## Sulfide quinone oxidoreductase (sqrdl) in Danio rerio

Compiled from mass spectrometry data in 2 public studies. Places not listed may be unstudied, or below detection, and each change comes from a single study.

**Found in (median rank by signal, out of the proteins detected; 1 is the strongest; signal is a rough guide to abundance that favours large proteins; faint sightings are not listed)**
  ventricle; rank 1000 of 5000 (1 study)
  atrium; rank 1400 of 5300 (1 study)
  larval trunk; rank 1800 of 5700 (1 study)